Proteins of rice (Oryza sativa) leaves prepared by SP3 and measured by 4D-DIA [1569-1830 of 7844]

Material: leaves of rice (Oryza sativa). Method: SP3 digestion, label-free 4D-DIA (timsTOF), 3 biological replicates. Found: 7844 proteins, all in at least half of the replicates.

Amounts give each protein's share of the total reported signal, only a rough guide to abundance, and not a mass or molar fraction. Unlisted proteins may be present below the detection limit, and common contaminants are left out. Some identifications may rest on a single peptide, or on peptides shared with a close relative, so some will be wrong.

Rank	Gene	Protein	Abundance (%)
1569	atpF	ATP synthase subunit b, chloroplastic	0.011
1570	Os06g0176900	Os06g0176900 protein	0.011
1571	OsJ_30293	Signal peptidase complex subunit 3	0.011
1572	OsJ_13427	Fe2OG dioxygenase domain-containing protein	0.011
1573	OsJ_04148	chitinase	0.011
1574	Os01g0631900	Os01g0631900 protein	0.011
1575	OsJ_26818	Synaptotagmin-5	0.011
1576	OsJ_30371	Nuclear pore complex protein GP210	0.011
1577	Os03g0350100	Os03g0350100 protein	0.011
1578	OJ1003_C06.106	Lipase-like protein	0.011
1579	Os11g0599200	Glycosyltransferase	0.011
1580	Os05g0272800	Os05g0272800 protein	0.011
1581	GRXS11	Monothiol glutaredoxin-S11	0.011
1582	Os01g0355100	Os01g0355100 protein	0.011
1583	SPS3	Probable sucrose-phosphate synthase 3	0.011
1584	OsJ_04072	NADP-dependent oxidoreductase domain-containing protein	0.011
1585	BGLU4	Beta-glucosidase 4	0.011
1586	B1144D11.40-1	serine--tRNA ligase	0.011
1587	P0644A02.13	ABA-responsive protein	0.011
1588	Os02g0556100	Dehydrogenase-like protein	0.011
1589	Os02g0273100	Os02g0273100 protein	0.011
1590	OsJ_19323	Hyaluronan/mRNA-binding protein domain-containing protein	0.011
1591	OSJNBb0008G24.26	Amidophosphoribosyltransferase	0.011
1592	Os09g0343200	Os09g0343200 protein	0.011
1593	P0501G08.38-1	WD-40 repeat protein-like	0.011
1594	RPS15	Small ribosomal subunit protein uS19	0.011
1595	LAC24	Laccase-24	0.011
1596	Os03g0249400	Os03g0249400 protein	0.011
1597	RCS3	Cysteine synthase	0.011
1598	B1370C05.20	HECT-type E3 ubiquitin transferase	0.011
1599	OJ1720_F04.113	ARF GAP-like zinc finger-containing protein-like	0.011
1600	Os03g0189600	Os03g0189600 protein	0.011
1601	Os03g0267300	Fructose-1,6-bisphosphatase, chloroplastic	0.011
1602	Os12g0616500	Os12g0616500 protein	0.011
1603	OsJ_30346	Peptidase C1A papain C-terminal domain-containing protein	0.011
1604	Os05g0230900	Lactoylglutathione lyase	0.011
1605	CPK28	Calcium-dependent protein kinase 28	0.011
1606	OSJNBa0040E01.16	Glucosyltransferase	0.011
1607	Os08g0431300	Dihydrolipoamide acetyltransferase component of pyruvate dehydrogenase complex	0.011
1608	LOC_Os11g16410	At3g03330/T21P5_25	0.011
1609	ACA10	Calcium-transporting ATPase 10, plasma membrane-type	0.011
1610	AGO1A	Protein argonaute 1A	0.011
1611	Os12g0159000	Os12g0159000 protein	0.011
1612	Os02g0532500	Germin-like protein 2-4	0.011
1613	Os06g0548000	Aspartate aminotransferase	0.011
1614	Os07g0204900	Zeta-carotene desaturase	0.011
1615	Os03g0208900	Os03g0208900 protein	0.011
1616	OJ1226_A12.17	ATP synthase delta chain	0.011
1617	Cht4	Chitinase 4	0.011
1618	Os01g0591300	Os01g0591300 protein	0.011
1619	Os06g0178900	H(+)-exporting diphosphatase	0.011
1620	OSJNBa0004G03.4	glycerophosphodiester phosphodiesterase	0.011
1621	Os08g0541400	peptidylprolyl isomerase	0.011
1622	LOC_Os11g14950	Acetolactate synthase, small subunit, putative	0.011
1623	Os04g0636900	OSJNBb0034I13.9 protein	0.011
1624	Os07g0264100	Os07g0264100 protein	0.011
1625	OJ1714_H10.149	Cell death associated protein	0.011
1626	B1144D11.37-1	Os01g0559000 protein	0.011
1627	Os03g0310400	Os03g0310400 protein	0.011
1628	Os06g0150550	Hydroxycinnamoyl transferase	0.011
1629	Os03g0275500	Os03g0275500 protein	0.011
1630	ADI1	Ferredoxin-1, chloroplastic	0.011
1631	NAP1;1	Nucleosome assembly protein 1;1	0.011
1632	NAP1;2	Nucleosome assembly protein 1;2	0.011
1633	Os06g0136000	Hypersensitive-induced reaction protein 4	0.011
1634	OsJ_16474	Ribulose bisphosphate carboxylase/oxygenase activase, chloroplastic	0.011
1635	OJ1529_G03.21-1	Kinase-like protein splice variant 1	0.011
1636	TROL	Protein THYLAKOID RHODANESE-LIKE, chloroplastic	0.011
1637	OsGS3	Glutathione synthetase	0.011
1638	OSJNBa0032L17.6	PRLI-interacting factor L-like	0.011
1639	Os07g0182100	tryptophan synthase	0.011
1640	Os05g0181000	Os05g0181000 protein	0.01
1641	OsJ_06467	GST C-terminal domain-containing protein	0.01
1642	SDC1	Serine decarboxylase 1	0.01
1643	MKK1	Mitogen-activated protein kinase kinase 1	0.01
1644	Os02g0187500	Os02g0187500 protein	0.01
1645	B1056G08.121	Dirigent protein	0.01
1646	OsJ_32524	Haloacid dehalogenase-like hydrolase domain-containing protein Sgpp	0.01
1647	Os02g0664000	Glutathione peroxidase	0.01
1648	Os05g0529200	Os05g0529200 protein	0.01
1649	OsJ_19692	BED-type domain-containing protein	0.01
1650	P0702B09.41-1	Os01g0807900 protein	0.01
1651	B1377B10.5	DAK2 domain containing protein	0.01
1652	Os07g0604500	Os07g0604500 protein	0.01
1653	ABH1	Nuclear cap-binding protein subunit 1	0.01
1654	OsJ_28011	Uncharacterized protein	0.01
1655	Os01g0667600	GTP-binding protein Rab11b	0.01
1656	Os01g0168300	Os01g0168300 protein	0.01
1657	Os01g0158200	Carboxypeptidase	0.01
1658	Os07g0421300	Os07g0421300 protein	0.01
1659	CESA2	Probable cellulose synthase A catalytic subunit 2 [UDP-forming]	0.01
1660	OsJ_23232	3-glucanase	0.01
1661	OsJ_04198	Fructose-1,6-bisphosphatase, cytosolic	0.01
1662	Os07g0170033	Os07g0170033 protein	0.01
1663	Os07g0169600	Iron deficiency protein Ids3	0.01
1664	Os06g0604200	Phospholipase D	0.01
1665	OsJ_35976	O-methyltransferase ZRP4	0.01
1666	Os02g0750100	H(+)-transporting ATP synthase	0.01
1667	OsJ_21157	Selenoprotein O	0.01
1668	Os04g0449900	Os04g0449900 protein	0.01
1669	Os03g0200800	Os03g0200800 protein	0.01
1670	LOC_Os03g19960	RNA helicase	0.01
1671	Os05g0459900	60S ribosomal protein L36	0.01
1672	Os04g0606000	OSJNBa0035M09.5 protein	0.01
1673	ALS1	Acetolactate synthase 1, chloroplastic	0.01
1674	Os01g0962600	40S ribosomal protein S10	0.01
1675	Os03g0405000	Reticulon-like protein	0.01
1676	Os03g0856400	Os03g0856400 protein	0.01
1677	Os06g0106800	Os06g0106800 protein	0.01
1678	Os04g0349500	40S ribosomal protein S8	0.01
1679	Os03g0711500	Coatomer subunit alpha-2	0.01
1680	PP2A4	Serine/threonine-protein phosphatase PP2A-4 catalytic subunit	0.01
1681	Os01g0795000	Os01g0795000 protein	0.01
1682	OsJ_23539	Uncharacterized protein	0.01
1683	CESA3	Probable cellulose synthase A catalytic subunit 3 [UDP-forming]	0.01
1684	Os12g0615400	2-methyl-6-phytyl-1,4-hydroquinone methyltransferase 2, chloroplastic	0.01
1685	PAO	Pheophorbide a oxygenase, chloroplastic	0.01
1686	Os01g0812900	Os01g0812900 protein	0.01
1687	Os10g0321700	Os10g0321700 protein	0.01
1688	Os01g0178000	Os01g0178000 protein	0.01
1689	OsJ_20444	thioredoxin-dependent peroxiredoxin	0.01
1690	Os06g0112400	Os06g0112400 protein	0.01
1691	Os09g0571200	Os09g0571200 protein	0.01
1692	Os01g0716500	Embryonic abundant protein-like	0.01
1693	Os11g0250000	Os11g0250000 protein	0.01
1694	OsJ_35559	AP complex subunit sigma	0.01
1695	Os07g0663500	Os07g0663500 protein	0.01
1696	PLD2	Phospholipase D alpha 2	0.01
1697	PYL10	Abscisic acid receptor PYL10	0.01
1698	MPK1	Mitogen-activated protein kinase 1	0.01
1699	Os06g0608300	Elongation factor 2	0.01
1700	SUS4	Sucrose synthase 4	0.01
1701	OSJNBa0076N16.4	Protoporphyrinogen oxidase	0.01
1702	Os03g0246800	Os03g0246800 protein	0.01
1703	APY2	Probable apyrase 2	0.01
1704	Os07g0680300	Os07g0680300 protein	0.01
1705	Os01g0208400	Os01g0208400 protein	0.01
1706	OSJNBa0032G11.22	Os03g0845000 protein	0.01
1707	Os09g0441400	Elicitor-inducible cytochrome P450	0.01
1708	OsJ_16247	Lipocalin/cytosolic fatty-acid binding domain-containing protein	0.01
1709	P0700D12.111	Os08g0517500 protein	0.01
1710	OsJ_11458	Uncharacterized protein	0.01
1711	P0006C01.21	Beta-adaptin-like protein	0.01
1712	Os08g0205900	Probable gamma-aminobutyrate transaminase 3, mitochondrial	0.01
1713	Os01g0216000	Esterase	0.01
1714	CPK19	Calcium-dependent protein kinase 19	0.01
1715	PP2A2	Serine/threonine-protein phosphatase PP2A-2 catalytic subunit	0.01
1716	MSBP1	Membrane steroid-binding protein 1	0.01
1717	OSJNBa0090K04.21	Receptor-like protein kinase 1-like	0.01
1718	Os02g0139700	Cycloartenol synthase	0.0099
1719	Os08g0379400	Os08g0379400 protein	0.0099
1720	Os03g0691800	HIPL1 protein	0.0099
1721	OsJ_27929	UVR domain-containing protein	0.0099
1722	Os05g0490700	Os05g0490700 protein	0.0099
1723	Os11g0658800	Os11g0658800 protein	0.0099
1724	GH3.2	Probable indole-3-acetic acid-amido synthetase GH3.2	0.0099
1725	OsJ_16928	Genomic DNA, chromosome 5, clone:P0699E04	0.0099
1726	Os04g0662000	Os04g0662000 protein	0.0099
1727	Os08g0190100	Germin-like protein 8-11	0.0099
1728	OsJ_07106	Transmembrane 9 superfamily member	0.0099
1729	Os01g0860400	chitinase	0.0099
1730	Os05g0310800	Coatomer subunit delta-1	0.0099
1731	OsJ_08475	Peptidase M16C associated domain-containing protein	0.0099
1732	Os03g0733400	Zinc finger BED domain-containing protein RICESLEEPER 2	0.0099
1733	OSJNBa0032G11.3	GTP-binding protein	0.0098
1734	Os11g0528700	Os11g0528700 protein	0.0098
1735	OsJ_14672	NAD(P)-binding domain-containing protein	0.0098
1736	Os01g0742300	D-threonine dehydrogenase	0.0098
1737	Os08g0206900	UDP-N-acetylglucosamine diphosphorylase	0.0098
1738	Os10g0400100	methionine--tRNA ligase	0.0098
1739	rpl14	Large ribosomal subunit protein uL14c	0.0098
1740	Os10g0531400	Glutathione S-transferase	0.0098
1741	Os02g0537900	H(+)-exporting diphosphatase	0.0098
1742	PAB1	Proteasome subunit alpha type-2	0.0097
1743	OsJ_07449	Eukaryotic translation initiation factor 2A	0.0097
1744	Os12g0227500	Dirigent protein	0.0097
1745	Adh3	Alcohol dehydrogenase 2, putative, expressed	0.0097
1746	OsJ_10898	Alpha-N-acetylglucosaminidase	0.0097
1747	Os07g0123700	Os07g0123700 protein	0.0097
1748	Os04g0629500	Thioredoxin-like protein CXXS1	0.0097
1749	Os03g0189400	Os03g0189400 protein	0.0097
1750	B1377B10.21	Calcium load-activated calcium channel	0.0097
1751	Os02g0120100	Os02g0120100 protein	0.0097
1752	Os05g0373700	Nascent polypeptide associated complex alpha chain	0.0097
1753	Os01g0502700	Probable histone H2A.5	0.0097
1754	OSJNBb0041B22.112-1	CHP-rich zinc finger protein-like	0.0096
1755	OsJ_34867	Glucan endo-1,3-beta-glucosidase (Ec 3.2.1.39) ((1-3)-beta-glucan endohydrolase) ((1-3)-beta-glucanase) (Beta-1,3-endoglucanase)	0.0096
1756	Os06g0503400	Reticulon-like protein	0.0096
1757	Os10g0159800	Os10g0159800 protein	0.0096
1758	OJ1127_E01.125	Heterogeneous nuclear ribonucleoprotein A1	0.0096
1759	Os06g0604300	Phospholipase D	0.0096
1760	Os04g0606400	alpha-1,2-Mannosidase	0.0096
1761	SUS5	Sucrose synthase 5	0.0096
1762	Os10g0528300	glutathione transferase	0.0096
1763	Os09g0572700	Os09g0572700 protein	0.0096
1764	Os12g0271600	Os12g0271600 protein	0.0096
1765	Os06g0216700	Glycine-rich protein-like	0.0096
1766	Os05g0168700	Os05g0168700 protein	0.0096
1767	OsJ_11537	Ribosomal protein L19	0.0096
1768	Os10g0442400	Glycosyltransferase	0.0096
1769	OsJ_17136	Pyridoxal phosphate homeostasis protein	0.0096
1770	rpl2-A	Large ribosomal subunit protein uL2cz/uL2cy	0.0096
1771	Os03g0135300	glutathione transferase	0.0096
1772	P0603C10.39-1	Fructose/tagatose bisphosphate aldolase	0.0096
1773	Os06g0112200	Methylthioadenosine/S-adenosyl homocysteine nucleosidase	0.0096
1774	Os02g0276200	Os02g0276200 protein	0.0096
1775	OsJ_06256	lactoylglutathione lyase	0.0096
1776	Os04g0497400	6,7-dimethyl-8-ribityllumazine synthase	0.0096
1777	Os12g0165000	Os12g0165000 protein	0.0096
1778	OSJNBb0021K20.22	Expressed protein	0.0096
1779	OJ1187_E11.5	Glycosyltransferase	0.0095
1780	OsJ_20152	Uncharacterized protein	0.0095
1781	Os03g0370400	Os03g0370400 protein	0.0095
1782	Os01g0248400	Isocitrate dehydrogenase	0.0095
1783	Os02g0169900	Inositol-1-monophosphatase	0.0095
1784	Os03g0691400	Os03g0691400 protein	0.0095
1785	P0519E12.113	29 kDa ribonucleoprotein A, chloroplast	0.0095
1786	Os01g0662700	Os01g0662700 protein	0.0095
1787	Os12g0430000	Os12g0430000 protein	0.0095
1788	OsJ_01549	Peroxidase	0.0095
1789	Os05g0387200	Os05g0387200 protein	0.0095
1790	Os05g0499600	Glycosyltransferase	0.0095
1791	Os02g0105200	Acetyltransferase component of pyruvate dehydrogenase complex	0.0095
1792	Os05g0455700	uracil phosphoribosyltransferase	0.0095
1793	Os02g0714600	Ribose-phosphate pyrophosphokinase 4	0.0095
1794	Os02g0135800	Os02g0135800 protein	0.0094
1795	Os08g0156700	Os08g0156700 protein	0.0094
1796	Os09g0541700	Os09g0541700 protein	0.0094
1797	Os01g0231800	Os01g0231800 protein	0.0094
1798	Os06g0549900	Os06g0549900 protein	0.0094
1799	Os01g0266500	MAWD binding protein	0.0094
1800	OsJ_26081	DNA-directed RNA polymerase subunit	0.0094
1801	Os11g0127800	Os11g0127800 protein	0.0094
1802	OJ1136_F03.24	Calcium/calmodulin-dependent protein kinase	0.0094
1803	Os08g0116500	Acidic ribosomal protein P1a	0.0094
1804	Os04g0602100	Os04g0602100 protein	0.0094
1805	HGO	Homogentisate 1,2-dioxygenase	0.0094
1806	P0011H09.138	malate dehydrogenase	0.0093
1807	OsJ_14150	Germin-like protein	0.0093
1808	OsJ_08480	4-hydroxy-4-methyl-2-oxoglutarate aldolase	0.0093
1809	Os07g0621300	Os07g0621300 protein	0.0093
1810	P0406D01.114	Exocyst complex component Sec8	0.0093
1811	Os08g0136700	33-kDa secretory protein	0.0093
1812	SAPK8	Serine/threonine-protein kinase SAPK8	0.0093
1813	BIP131	Proton pump-interactor BIP131	0.0093
1814	OsJ_09304	Protein kinase domain-containing protein	0.0093
1815	Os01g0938900	Nascent polypeptide associated complex alpha chain	0.0093
1816	OJ1364E02.5	phosphopyruvate hydratase	0.0093
1817	OsJ_08674	Trehalose 6-phosphate phosphatase	0.0093
1818	Os04g0630800	Os04g0630800 protein	0.0093
1819	Os08g0558600	Os08g0558600 protein	0.0092
1820	Os01g0913100	Os01g0913100 protein	0.0092
1821	Os08g0557100	Os08g0557100 protein	0.0092
1822	NFYB2/NFYB3	Nuclear transcription factor Y subunit B-2	0.0092
1823	Os04g0405100	Os04g0405100 protein	0.0092
1824	Os09g0533300	Os09g0533300 protein	0.0092
1825	Os09g0512800	Os09g0512800 protein	0.0092
1826	Os06g0664300	Os06g0664300 protein	0.0092
1827	P0496D04.12-2	SHOOT1 protein	0.0092
1828	CYP75B4	Flavonoid 3'-monooxygenase CYP75B4	0.0092
1829	OsJ_26838	Eukaryotic translation initiation factor 3 subunit I	0.0091
1830	Os09g0497400	ER membrane protein complex subunit 3	0.0091